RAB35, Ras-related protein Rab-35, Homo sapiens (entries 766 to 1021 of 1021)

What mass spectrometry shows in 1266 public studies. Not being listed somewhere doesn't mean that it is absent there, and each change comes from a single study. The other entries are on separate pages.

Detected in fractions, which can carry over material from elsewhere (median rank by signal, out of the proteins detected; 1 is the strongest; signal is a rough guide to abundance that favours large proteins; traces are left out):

- SUM159PT cells, lipid droplets [#150 of 620 (1 study)]
- cardiac progenitor cells, extracellular vesicles [#220 of 1300 (1 study)]
- foreskin fibroblasts, nucleus [#410 of 4500 (1 study)]
- MOLM-14 cells, extracellular vesicles [#330 of 2800 (1 study)]
- K562 cells, lysosomes [#380 of 3700 (1 study)]
- ARPE-19 cells, late endosomes [#310 of 2400 (1 study)]
- A3.01 cells, extracellular vesicles [#180 of 770 (1 study)]
- metastatic melanoma tissue, extracellular vesicles [#520 of 6000 (1 study)]
- OVCAR-8 cells, cell surface [#240 of 1300 (1 study)]
- MCF10A cells, extracellular vesicles [#270 of 1500 (2 studies, 260 to 280)]
- SHEP21N cells, membranes [#390 of 3200 (1 study)]
- HEK293T cells, microsomes [#560 of 6400 (1 study)]
- SH-SY5Y cells, cell surface [#340 of 2300 (1 study)]
- HEK293T cells, extracellular vesicles [#340 of 2300 (4 studies, 330 to 430)]
- HCT116 cells, extracellular vesicles [#180 of 630 (1 study)]
- retina, extracellular vesicles [#260 of 1300 (1 study)]
- subventricular zone, extracellular matrix [#200 of 700 (1 study)]
- iPSC-derived cardiac fibroblast matrix, decellularized extracellular matrix [#560 of 5700 (1 study)]
- H69AR cells, membranes [#210 of 830 (1 study)]
- dermal fibroblasts, extracellular matrix [#280 of 1400 (1 study)]
- white matter, extracellular vesicles [#450 of 3500 (1 study)]
- CD4+ T cells, extracellular vesicles [#240 of 1000 (1 study)]
- brain white matter, myelin [#520 of 4600 (1 study)]
- Jurkat cells, extracellular vesicles [#430 of 3100 (2 studies, 340 to 510)]
- Expi293F cells, extracellular vesicles [#420 of 2900 (1 study)]
- cerebral cortex, sarkosyl-insoluble fraction [#340 of 1800 (1 study)]
- brain microvascular endothelial cells, extracellular vesicles [#390 of 2200 (2 studies, 360 to 410)]
- K562 cells, mitochondria soluble fraction [#380 of 2200 (1 study)]
- OMM2.5 cells, extracellular vesicles [#350 of 1600 (1 study)]
- amniotic fluid, extracellular vesicles [#520 of 3400 (3 studies, 330 to 1000)]
- angular gyrus, Sarkosyl-soluble fraction [#570 of 4000 (1 study)]
- HEK293 cells, mitochondria [#650 of 5200 (4 studies, 320 to 660)]
- MRC-5 cells, membranes [#400 of 1800 (2 studies, 130 to 670)]
- AGS cells, extracellular vesicles (Homo sapiens with Helicobacter pylori) [#370 of 1600 (1 study)]
- glioblastoma cells, mitochondria-associated membranes [#820 of 7500 (1 study)]
- IMR-90 cells, insoluble fraction [#820 of 7300 (1 study)]
- brain microvascular endothelial cells, extracellular vesicles (Homo sapiens with Escherichia coli) [#340 of 1200 (1 study)]
- KE-37 cells, centrosomes [#530 of 3000 (1 study)]
- RPE-1 cells, cell-derived extracellular matrix [#350 of 1200 (1 study)]
- virions (Zaire ebolavirus with Homo sapiens) [#600 of 3300 (1 study)]
- ascites, extracellular vesicles [#570 of 2900 (1 study)]
- lung, extracellular vesicles [#460 of 1800 (1 study)]
- virions (Human betaherpesvirus 5 with Homo sapiens) [#560 of 2800 (1 study)]
- Ewing sarcoma xenograft tumors, plasma membrane (Homo sapiens with Mus musculus) [#460 of 1800 (1 study)]
- P493-6 cells, membranes [#570 of 2700 (1 study)]
- myoblasts, membranes [#600 of 3000 (1 study)]
- frontal cortex, sarkosyl-insoluble fraction [#500 of 2100 (1 study)]
- K562 cells, lysosomal insoluble fraction [#660 of 3600 (1 study)]
- trophectoderm stem cells, extracellular vesicles [#530 of 2300 (1 study)]
- MCF-7 cells, extracellular vesicles [#540 of 2400 (2 studies, 360 to 730)]
- PLB-985 cells, extracellular vesicles [#440 of 1500 (1 study)]
- DOK cells, migrasomes [#540 of 2300 (1 study)]
- MDA-MB-231 cells, membranes [#740 of 4300 (1 study)]
- skin, amyloid fibril extract [#490 of 1900 (1 study)]
- blood plasma, depleted of abundant proteins [#540 of 2200 (1 study)]
- HCT116 cells, membranes [#640 of 3100 (2 studies, 540 to 730)]
- PLB-985 cells, extracellular vesicles (Homo sapiens with Aspergillus fumigatus) [#450 of 1500 (1 study)]
- cerebral cortex, synaptoneurosomes [#860 of 5400 (1 study)]
- SH-SY5Y cells, extracellular neuromelanin-like granules [#520 of 1900 (1 study)]
- Huh7 cells, nucleus [#780 of 4200 (1 study)]
- HEK293F cells, microsomes [#720 of 3500 (1 study)]
- U2OS cells, mitochondrial membranes [#730 of 3600 (1 study)]
- lung adenocarcinoma cell lines, membranes [#620 of 2200 (1 study)]
- N/TERT keratinocytes, cell surface [#700 of 2800 (1 study)]
- T128 cells, cell surface [#700 of 2800 (1 study)]
- cerebral cortex, microvessels [#1000 of 6100 (1 study)]
- seminal plasma, extracellular vesicles [#660 of 2200 (1 study)]
- MDA-MB-231 cells, nucleus [#950 of 4600 (1 study)]
- PC-3 cells, membranes [#950 of 4600 (1 study)]
- HCT116 cells, nucleus [#1000 of 4700 (1 study)]
- fetal cortex cerebroids, insoluble extracellular matrix fraction [#730 of 2500 (1 study)]
- foreskin fibroblasts, cytoplasm [#1100 of 5900 (1 study)]
- spinal cord, synaptoneurosomes [#1100 of 5500 (1 study)]
- H1299 cells, nuclear inclusions [#870 of 3300 (1 study)]
- PNT2 cells, membranes [#850 of 3000 (1 study)]
- umbilical vein endothelial cells, mitochondria [#850 of 2900 (1 study)]
- 16HBE14o- cells, microvesicles [#1000 of 3800 (1 study)]
- fibroblasts, organelles [#1400 of 6700 (1 study)]
- 16HBE14o- cells, microvesicles (Homo sapiens with Mycobacteroides abscessus) [#1100 of 4500 (1 study)]
- iPSC-derived astrocytes, extracellular vesicles [#1000 of 3600 (1 study)]
- plasma cells, cell surface [#1000 of 3500 (1 study)]
- fibroblasts, organelles (Homo sapiens with Murine respirovirus) [#1400 of 6700 (1 study)]
- iPSC-derived astrocytes, extracellular vesicles (Homo sapiens with JC polyomavirus) [#1100 of 3600 (1 study)]
- angular gyrus, sarkosyl-insoluble fraction [#1600 of 7500 (1 study)]
- hippocampus, lysis buffer extract [#1300 of 4300 (1 study)]
- SW480 cells, culture medium [#1400 of 5100 (1 study)]
- K562 cells, NP-40-soluble fraction [#1500 of 5400 (1 study)]
- engineered vascular tissue, ECM-enriched extract (guanidine) [#1800 of 7800 (1 study)]
- Huh7 cells, cytoplasm [#1600 of 5700 (1 study)]
- engineered vascular tissue, soluble extract [#1900 of 8100 (1 study)]

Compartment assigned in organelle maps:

- plasma membrane [U2OS cells, Flp-In 293 cells, MRC-5 cells, fibroblasts, HFFF2 cells, HEK293 cells, SGBS preadipocytes, iNeurons, CFBE41o- cells, A549 cells]

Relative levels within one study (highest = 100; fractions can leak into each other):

- biliary tract cancer cell lines 100, kidney cancer cell lines 89, pleura cancer cell lines 82, upper aerodigestive tract cancer cell lines 81, down to haematopoietic and lymphoid cancer cell lines 45
- hCMEC/D3 cells plasma membrane 100, HBMEC/ciB cells plasma membrane 83, hCMEC/D3 cells crude membranes 57, HBMEC/ciB cells crude membranes 45
- Kupffer cells 100, hepatic stellate cells 84, liver sinusoidal endothelial cells 77, hepatocytes 17
- foreskin fibroblasts 100, induced pluripotent stem cells 52, embryoid bodies 39
- RKO cells 100, induced pluripotent stem cells 59, HT-29 cells 50
- KOPN-8 cells cell surface 100, BEL-1 cells cell surface 89, SUP-B15 cells cell surface 79, SEM cells cell surface 60, down to REH cells cell surface 32
- ML-2 cells 100, NB4 cells 94, HL-60 cells 71, UT-7 cells 70, down to SKM-1 cells 29
- SK-MEL-1 cells 100, RPMI-7951 cells 48, SH-4 cells 43, SK-MEL-3 cells 42, down to G-361 cells 24
- TALL-104 cells 100, TANOUE cells 69, CCRF-HSB-2 cells 67, COG-LL-394h cells 65, down to NALM-6 cells 37
- SU.86.86 cells 100, KYSE-270 cells 63, TT cells 48, COR-L24 cells 17
- foreskin fibroblasts 100, 2102Ep cells 52, embryonic stem cells 34
- fractions of trophectoderm stem cells: extracellular vesicles 100, nanovesicles 16
- SK-N-AS cells 100, CAL-33 cells 73, HEK293T cells 48, Jurkat cells 47
- HuH-1 cells 100, SNU-387 cells 89, PLC/PRF/5 cells 63, HLF cells 60, down to Huh7 cells 35
- MCF7 cells 100, BLM cells 90, SK-MEL-147 cells 86, Jurkat cells 68, down to NCI-H2030 cells 41
- U266 cells extracellular vesicles 100, H929 cells extracellular vesicles 57, MM.1S cells extracellular vesicles 23
- SW1990 cells 100, AsPC-1 cells 79, MIA PaCa-2 cells 48, PANC-1 cells 34, down to Panc 10.05 cells 30
- HuH-1 cells 100, SNU-387 cells 89, PLC/PRF/5 cells 63, PH5CH-LTm cells 60, down to Huh7 cells 35
- fractions of blood plasma: extracellular vesicles 100
- MDA-MB-231 cells 100, BT-549 cells 66, MCF10A cells 47
- fractions of HEK293T cells: REEP5-positive ER membrane vesicles 100, microsomes 37, whole 15
- fractions of HEK293T cells: SEC61b-positive ER membrane vesicles 100, microsomes 65, whole 30

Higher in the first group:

- human A673 Ewing sarcoma cells; 3D culture vs 2D adherent culture, control shGFP cells: 1.3-fold (n=3)
- primary human brain microvascular endothelial cells; paraquat (100 µM, 24 h) vs untreated: 2.3-fold (n=3)
- human cerebral organoids derived from stem cells; day 70 vs day 0 of differentiation: 1.5-fold (n=4)
- human cerebral organoids derived from stem cells; day 120 vs day 0 of differentiation: 1.6-fold (n=4)
- primary chronic lymphocytic leukemia B cells from peripheral blood of patients, cultured ex vivo; 48 h after BCR stimulation vs before stimulation: 1.8-fold (n=6)
- primary chronic lymphocytic leukemia B cells from peripheral blood of patients, cultured ex vivo; 96 h after BCR stimulation vs before stimulation: 2-fold (n=6)
- cortical neurons differentiated from human induced pluripotent stem cells vs neural progenitor cells differentiated from human induced pluripotent stem cells; neurons vs neural progenitor cells: quantified only in Neurons (n=6)
- 10-week cortical organoids differentiated from human induced pluripotent stem cells vs human induced pluripotent stem cells (UCLiOO017-A-1 line); cortical organoids (IDMA medium) vs undifferentiated iPSCs: 7-fold (n=3)
- 10-week cortical organoids differentiated from human induced pluripotent stem cells vs human induced pluripotent stem cells (UCLiOO017-A-1 line); cortical organoids (BrainPhys medium) vs undifferentiated iPSCs: 8.1-fold (n=3)
- human neural stem cells differentiated in culture for 14 days vs human neural stem cells in culture; 14 days of differentiation (PBS) vs undifferentiated: 2.1-fold (n=3)
- human gingival fibroblasts cultured in vitro; HSV-1 infection 48 h vs 0 h: 1.7-fold (n=3)
- human gingival fibroblasts cultured in vitro; HSV-1 infection 72 h vs 0 h: 1.6-fold (n=3)
- urea-soluble insoluble fraction of human HEK293 cells transfected with huntingtin exon 1 constructs; Httex1 72Q vs Httex1 16Q: 7.1-fold (n=3)
- human HEK293T cells; MG132 vs DMSO in complete medium: 1.7-fold (n=4)
- human HEK293T cells; MLN4924 vs DMSO in complete medium: 1.7-fold (n=4)
- human HEK293T cells; MG132 vs DMSO in cysteine-free medium: 2.2-fold (n=4)
- human HEK293T cells; MLN4924 vs DMSO in cysteine-free medium: 1.8-fold (n=4)
- hepatic progenitor cells (day 9 of differentiation) derived from human embryonic stem cells; HNF4A DNA-binding domain deletion vs wild type, at day 9: 1.6-fold (n=4)
- human hiPSC-derived Ngn2-induced neurons vs human hiPSCs; Ngn2-induced neurons (18 days) vs hiPSCs: 2.6-fold (n=2)
- H9 human embryonic stem cells differentiating into induced neurons by NGN2 induction; day 4 vs day 0 of neuronal differentiation: 1.3-fold (n=2)
- H9 human embryonic stem cells differentiating into induced neurons by NGN2 induction; day 6 vs day 0 of neuronal differentiation: 1.4-fold (n=2)
- H9 human embryonic stem cells differentiating into induced neurons by NGN2 induction; day 8 vs day 0 of neuronal differentiation: 1.9-fold (n=2)
- H9 human embryonic stem cells differentiating into induced neurons by NGN2 induction; day 10 vs day 0 of neuronal differentiation: 2-fold (n=2)
- H9 human embryonic stem cells differentiating into induced neurons by NGN2 induction; day 12 vs day 0 of neuronal differentiation: 1.7-fold (n=2)
- human iPSC-derived NGN2-induced glial-free excitatory neurons (igNeurons) differentiated from iPSCs; 9 days of differentiation vs undifferentiated iPSCs: 2.6-fold (n=3)
- human iPSC-derived NGN2-induced glial-free excitatory neurons (igNeurons) differentiated from iPSCs; day 40 neurons vs undifferentiated iPSCs: 5.3-fold (n=3)
- human iPSC-derived cells carrying doxycycline-inducible NGN2, cultured feeder-free; day 7 of neuronal induction vs undifferentiated iPSCs: 1.7-fold (n=3)
- human iPSC-derived cells carrying doxycycline-inducible NGN2, cultured feeder-free; day 14 of neuronal induction vs undifferentiated iPSCs: 1.7-fold (n=3)
- human iPSC-derived cardiomyocytes; day 60 vs day 5 of maturation, cTnC D65A mutant: 3.1-fold (n=3)
- human induced pluripotent stem cells differentiated into keratinocytes in culture; day 17 of differentiation vs day 0: 2.5-fold (n=5)
- human KOLF2.1J iPSCs differentiated into neurons in culture; day 7 of neuronal differentiation vs undifferentiated iPSCs: 2.6-fold (n=5)
- human KOLF2.1J iPSCs differentiated into neurons in culture; day 10 of neuronal differentiation vs undifferentiated iPSCs: 3.3-fold (n=5)
- human KOLF2.1J iPSCs differentiated into neurons in culture; day 14 of neuronal differentiation vs undifferentiated iPSCs: 4.2-fold (n=5)
- human KOLF2.1J iPSCs differentiated into neurons in culture; day 21 of neuronal differentiation vs undifferentiated iPSCs: 4-fold (n=5)
- human KOLF2.1J iPSCs differentiated into neurons in culture; day 28 of neuronal differentiation vs undifferentiated iPSCs: 4.2-fold (n=5)
- human NGN3-inducible iPSC-derived neurons (NGN3m line) differentiated in culture; day 5 vs day 0 of doxycycline-induced NGN3 differentiation: 1.6-fold (n=3)
- human NGN3-inducible iPSC-derived neurons (NGN3m line) differentiated in culture; day 5 vs day 3 of doxycycline-induced NGN3 differentiation: 2-fold (n=3)
- human Ff-I01 iPSCs differentiated into hepatocyte-like cells in 2D culture; day 4 of differentiation vs day 0 iPSCs: 1.6-fold (n=2)
- human Ff-I01 iPSCs differentiated into hepatocyte-like cells in 2D culture; day 7 of differentiation vs day 0 iPSCs: 2.2-fold (n=3)
- human Ff-I01 iPSCs differentiated into hepatocyte-like cells in 2D culture; day 9 of differentiation vs day 0 iPSCs: 1.9-fold (n=3)
- human Ff-I01 iPSCs differentiated into hepatocyte-like cells in 2D culture; day 11 of differentiation vs day 0 iPSCs: 1.8-fold (n=3); this study has 3 more such comparisons
- lysosomes isolated by Lyso-IP from human K562 CRISPRi cells (total lysosomal extract); MYLIP knockdown vs non-targeting control: 1.3-fold (n=3)
- left ventricular myocardial tissue of human adults; aortic valve stenosis vs mitral valve regurgitation: 1.6-fold (n=17)
- RIPA-insoluble protein fraction of human liver tissue; severe alcohol-related hepatitis vs healthy liver: 2.3-fold (n=11)
- human LUHMES cells differentiated towards neurons in culture; day 15 of differentiation vs day 0, wild type: 1.5-fold (n=3)
- surgically resected lung tissue from lung adenocarcinoma patients; lung adenocarcinoma vs matched adjacent normal lung: 2.3-fold (n=22)
- laser-microdissected cells from FFPE lymph node tissue of a patient with composite lymphoma; classical Hodgkin lymphoma cells vs small lymphocytic lymphoma cells: 2.2-fold (n=4, technical repeats)
- serum-free culture medium of human MDA-MB-231 breast cancer cells; palbociclib (7 days) vs DMSO: 1.4-fold (n=3)
- human MDA-MB-231 breast cancer cells vs human MCF-10A breast epithelial cells; MDA-MB-231 triple-negative breast cancer cells vs non-tumorigenic MCF-10A cells: 2.1-fold (n=9)
- formalin-fixed paraffin-embedded pancreas tissue from people; pancreatic ductal adenocarcinoma vs normal: 1.8-fold (n=9)
- human PaTu-8902 pancreatic cancer cells; 500 nM brequinar (7 days) vs DMSO: 1.3-fold (n=3)
- human PaTu-8902 pancreatic cancer cells; 5 uM brequinar (7 days) vs DMSO: 1.4-fold (n=3)
- human ReNcell neural stem cells differentiated into neurons; day 8 vs day 0 of neuronal induction, 3D culture: 1.5-fold (n=2)
- human ReNcell neural stem cells differentiated into neurons; day 18 vs day 0 of neuronal induction, 3D culture: 1.6-fold (n=2)
- sonicate fluid from arthroplasty components removed at revision surgery from people; periprosthetic joint infection vs non-infectious arthroplasty failure: 1.8-fold (n=24)
- human SUM159 breast cancer cells; MZ1-resistant vs parental: 2-fold (n=4)
- culture supernatant of human THP-1 cells; TNF plus cycloheximide (4 h) vs before treatment: 6.3-fold (n=4)
- PMA-differentiated human THP-1 macrophages; MVA infection (12 h) vs mock-infected (12 h): 1.4-fold (n=2)
- extracellular vesicles from human U266 multiple myeloma cells vs extracellular vesicles from human MM.1s multiple myeloma cells; U266 EVs vs MM.1s EVs: 4.4-fold (n=3)
- human U937 promonocytic cells; DON plus prostratin vs untreated: 1.3-fold (n=3)
- human VL-17A cells (HepG2 derivative overexpressing alcohol dehydrogenase and CYP2E1); 100 mM ethanol for 48 h vs untreated: 1.7-fold (n=5)

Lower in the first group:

- human bone marrow reticulocytes vs human circulating reticulocytes isolated from peripheral blood; bone marrow (immature) reticulocytes vs circulating reticulocytes: quantified only in circulating reticulocytes (n=4)
- surgically resected breast tissue from patients with triple-negative breast cancer; triple-negative breast tumor vs matched adjacent non-tumor tissue: 1.5-fold (n=9)
- brain microvessels isolated from post-mortem human cortex; development group (neonates and infants) vs children and adults: 1.8-fold (n=10)
- colon tissue of patients with metastatic colorectal cancer; primary colorectal carcinoma vs normal adjacent mucosa: 4.7-fold (n=4)
- embryoid bodies differentiated from human hi12 iPSCs vs human hi12 induced pluripotent stem cells; embryoid bodies vs iPSCs: 1.4-fold (n=3)
- human HFFF-TERT fibroblasts, cell-surface glycoprotein enrichment; vaccinia virus infection (18 h) vs mock: 2.1-fold (n=2)
- human HT-29 colorectal adenocarcinoma cells; 25 µM mitragynine (24 h) vs DMSO vehicle: 2.1-fold (n=5)
- human induced pluripotent stem cells 201B7 vs human dermal fibroblasts HDF1388 in culture; iPSC 201B7 vs parental dermal fibroblasts: 2.5-fold (n=3)
- human K029A melanoma cells; chronic BRAF-inhibitor resistant vs parental, both DMSO-treated: 1.4-fold (n=3)
- human LM3 hepatocellular carcinoma cells; MALAT1 knockdown vs negative control: 1.5-fold (n=3)
- human LNCaP prostate cancer cells vs human RWPE-1 benign prostate epithelial cells; LNCaP prostate cancer cells vs benign RWPE-1 cells, both in MEM: 1.7-fold (n=3)
- human MDA-MB-231 triple-negative breast cancer cells; cisplatin-resistant vs cisplatin-sensitive: 1.7-fold (n=3)
- human MDA-MB-231 triple-negative breast cancer cells; radioresistant vs parental (radiosensitive): 1.9-fold (n=3)
- formalin-fixed paraffin-embedded soft tissue sarcoma tumours from patients; leiomyosarcoma vs undifferentiated pleomorphic sarcoma: 1.6-fold (n=10)
- urine of people in living kidney transplantation; recipients 1 year after transplantation vs donors before transplantation: 1.9-fold (n=4)
- tissue-engineered human veins; reconditioning with whole blood vs decellularized: 1.5-fold (n=15)

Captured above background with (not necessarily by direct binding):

- PhastID proximity-labeling streptavidin pull-downs from human A549 cells; wild-type KRAS PhastID pull-down vs no-bait control: quantified only in KRAS WT bait (n=3)
- PhastID proximity-labeling streptavidin pull-downs from human A549 cells; KRAS G12C PhastID pull-down vs no-bait control: quantified only in KRAS G12C bait (n=3)
- PhastID proximity-labeling streptavidin pull-downs from human A549 cells; KRAS G12D PhastID pull-down vs no-bait control: quantified only in KRAS G12D bait (n=3)
- PhastID proximity-labeling streptavidin pull-downs from human A549 cells; KRAS G12V PhastID pull-down vs no-bait control: quantified only in KRAS G12V bait (n=3)
- BirA*-FLAG bait BioID streptavidin pull-downs from human Flp-In T-REx 293 cells; Kir2.1 Δ314-315 mutant BioID vs transmembrane control BioID: 3.7-fold (n=3)
- anti-FLAG pull-downs of mitochondria from human HEK293 Flp-In T-REx cells; FLAG-TOM20 pull-down vs control pull-down: 3.6-fold (n=4)
- anti-GFP BiCAP pull-downs from human HEK293T cells co-expressing V1 and V2 constructs; FAM134B BiCAP pull-down vs control vector pull-down: 2.4-fold (n=3)
- streptavidin pull-downs of APEX2-biotinylated proteins from human HEK293T cells; late endosome/lysosome APEX2 (LAMTOR1) vs cytosolic APEX2 (NES): 2.8-fold (n=3)
- anti-FLAG pull-downs from mitochondria of human HEK293T cells; TOMM22-FLAG pull-down vs empty vector pull-down: 4.9-fold (n=4)
- GFP-Trap pull-downs from lentivirally transduced human HUVECs; mEGFP-SEC22B pull-down vs mEGFP alone pull-down: 8.2-fold (n=3)
- RNA-binding protein pull-downs from human Jurkat T cells co-incubated with EVs from RBE cells; EV RNA-tagged pull-down vs control, 5 h co-incubation: 3.9-fold (n=3)
- anti-galectin-9 immunoprecipitates from human monocyte-derived dendritic cells vs anti-IgG isotype control immunoprecipitates from human monocyte-derived dendritic cells; galectin-9 IP vs isotype IgG IP: quantified only in Gal9 IP (n=3)
- neutravidin pull-downs of biotinylated proteins from human NB4 cells expressing BirA ligase; C/EBPα p30-BirA vs BirA alone: quantified only in p30-BirA (n=4)
- StcE E447D mucin pull-downs from human OVCAR-3 ovarian cancer cell lysate vs human OVCAR-3 ovarian cancer cell lysate; StcE E447D pull-down vs unenriched lysate: 11-fold (n=3)
- probe-labelled, click-enriched proteins from human PANC-1 cells overexpressing ZDHHC20; ZDHHC20(Y181G) vs wild-type ZDHHC20, both labelled with 18-Bz probe: quantified only in Y181G mutant (n=4)
- anti-HA pull-downs from human SH-SY5Y neuroblastoma cell lysates; HA-Ub-PA probe pull-down vs no-probe control: 2.2-fold (n=2)
- streptavidin-type (NeutrAvidin) enrichment of probe-labelled proteins from human SJSA-1 cells; OB-b3 probe vs parent compound OB-b alone: 2.1-fold (n=4)
- BioID proximity-labelled proteins from human T-REx HEK293 cells; Env BioID vs negative control: 6.7-fold (n=4)
- BioID proximity-labelled proteins from human T-REx HEK293 cells; NS2A BioID vs negative control: 6.8-fold (n=3)
- BioID proximity-labelled proteins from human T-REx HEK293 cells; NS4B BioID vs negative control: 6.6-fold (n=4)

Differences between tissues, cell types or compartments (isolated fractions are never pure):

- Homo sapiens; embryonal carcinoma cells vs foreskin fibroblasts: 1.8-fold lower (n=3)
- Homo sapiens extracellular vesicles; adipocyte-fraction EVs vs stromal vascular fraction EVs: 2.4-fold lower (n=11)
- extracellular vesicles isolated by density gradient from postmortem brain tissue of individuals with Alzheimer's disease; density fraction 7 (mitochondria-enriched EVs) vs fraction 4 (endo-lysosomal-enriched EVs): 1.6-fold lower (n=8)
- extracellular vesicles isolated by density gradient from postmortem brain tissue of individuals with Alzheimer's disease; density fraction 8 vs fraction 1: 2.2-fold lower (n=5)
- archival FFPE triple-negative breast cancer tissue, laser-microdissected cellular neighborhoods; immune-enriched vs tumor-enriched cellular neighborhood: 2.4-fold higher (n=4)
- Homo sapiens cardiac progenitor cells extracellular vesicles; P1 subpopulation vs unfractionated bulk sEVs: 2.6-fold higher (n=4)
- small extracellular vesicles from human cardiac progenitor cell cultures, SEC-separated; P1 vs P2 subpopulation: 2.9-fold higher (n=4)
- Homo sapiens CD4+ T cells; membrane/organelle fraction vs cytosol, resting cells: 3.2-fold higher (n=3)
- Homo sapiens cultured cells; nucleus vs cytoplasm in mock-infected cells: 2.7-fold higher (n=4)
- conditioned medium of human DiFi colorectal cancer cells; exomeres vs extracellular vesicle pellet, 2D culture: 12-fold lower (n=3)
- conditioned medium of human DiFi colorectal cancer cells; supermeres vs extracellular vesicle pellet, 2D culture: quantified only in EV pellet 2D (n=3)
- conditioned medium of human DiFi colorectal cancer cells; exomeres vs extracellular vesicle pellet, 3D culture: quantified only in EV pellet 3D (n=3)
- conditioned medium of human DiFi colorectal cancer cells; supermeres vs extracellular vesicle pellet, 3D culture: quantified only in EV pellet 3D (n=3)
- conditioned medium of human DiFi colorectal cancer cells grown in a 3D hollow-fiber bioreactor; non-vesicular fraction vs small EVs: quantified only in Small EVs (n=4)
- Homo sapiens; embryonic stem cells vs foreskin fibroblasts: 2.9-fold lower (n=3)
- Homo sapiens; fibroblasts vs iPSCs: 1.9-fold higher (n=3)
- Homo sapiens foreskin fibroblasts; nuclear vs cytoplasmic fraction, mock-infected: 4.3-fold higher (n=3)
- Homo sapiens HBMEC/ciB cells; plasma membrane vs crude membrane in HBMEC/ciB cells: 1.8-fold higher (n=3)
- Homo sapiens hCMEC/D3 cells; plasma membrane vs crude membrane in hCMEC/D3 cells: 1.7-fold higher (n=3)
- human HEK293T cells expressing cleavable epitope-tagged REEP5; microsomes vs cell lysate: 2.3-fold higher (n=3)
- human HEK293T cells expressing cleavable epitope-tagged SEC61b; microsomes vs cell lysate: 2.1-fold higher (n=3)
- Homo sapiens; hepatic stellate cells vs hepatocytes: 5.4-fold higher (n=3)
- Homo sapiens iPSC-derived cortical neurons; neurites vs somata, wild-type ZNF804A: 9.2-fold higher (n=5)
- extracellular vesicles from conditioned medium of human Jurkat cells; 30,000 g pellet vs 10,000 g pellet: 1.9-fold higher (n=3)
- extracellular vesicles from conditioned medium of human Jurkat cells; 100,000 g pellet vs 10,000 g pellet: 2.7-fold higher (n=3)
- Homo sapiens; liver sinusoidal endothelial cells vs hepatocytes: 4.7-fold higher (n=3)
- Homo sapiens; low-density vs normal-density neutrophils, both after surgery: 3.7-fold lower (n=4)
- Homo sapiens; MCF-7 vs HEK293 cells: 2.7-fold higher (n=3)
- Homo sapiens; hSYN1::dTomato+ neurons vs SOX2::EGFP+ progenitors at day 40: 1.5-fold higher (n=3)
- Homo sapiens; PC3 vs 22RV1 cells, both vehicle controls in full medium: 1.5-fold higher (n=2)
- Homo sapiens; RKO cells vs iPSCs: 1.7-fold higher (n=3)
- human SW480 colorectal cancer cells; small extracellular vesicles vs cell lysate: 12-fold higher (n=3)
- human SW480 colorectal cancer cells; large extracellular vesicles vs cell lysate: 10-fold higher (n=3)
- human SW480 colorectal cancer cells; small membrane-bound remnants vs cell lysate: 3.4-fold higher (n=3)
- human SW620 colorectal cancer cells; small extracellular vesicles vs cell lysate: quantified only in SW620 sEV (n=3)
- human SW620 colorectal cancer cells; large extracellular vesicles vs cell lysate: quantified only in SW620 lEV (n=3)
- human SW620 colorectal cancer cells; small membrane-bound remnants vs cell lysate: quantified only in SW620 sMB-R (n=3)
- Homo sapiens; synovial fluid vs blood plasma: 2.8-fold higher (n=9)

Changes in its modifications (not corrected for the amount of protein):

- K137 ubiquitination (GlyGly on lysine) (Q15286): human TMD8 B-cell lymphoma cells expressing analog-sensitive CSK-T266G; 3-IB-PP1 (5 min) vs DMSO: 2.2-fold higher (n=3)
- K178 ubiquitination (GlyGly on lysine) (Q15286): human TMD8 B-cell lymphoma cells; CSK inhibitor (5 min) vs DMSO: 8.2-fold higher (n=2)
- K178 ubiquitination (GlyGly on lysine) (Q15286): human TMD8 B-cell lymphoma cells expressing analog-sensitive CSK-T266G; 3-IB-PP1 (5 min) vs DMSO: 2.3-fold higher (n=3)
- K189 ubiquitination (GlyGly on lysine) (Q15286): human TMD8 B-cell lymphoma cells; CSK inhibitor (5 min) vs DMSO: 3.1-fold higher (n=2)
- T76 phosphorylation (Q15286): human D425 medulloblastoma cells; Prostetin (250 nM, 1 h) vs DMSO, both stimulated with bFGF: 1.5-fold lower (n=3)
- Y37 phosphorylation (Q15286): human BT-474 cells; 10% serum (10 min) vs untreated: 3.9-fold lower (n=4)
- Y37 phosphorylation (Q15286): human cardiac myocytes (HCM) in culture; 10% serum (10 min) vs untreated: 6.2-fold higher (n=4)
- Y5 phosphorylation (Q15286): human JMSU1 bladder cancer cells; erdafitinib-resistant vs parental: 3.5-fold higher (n=3)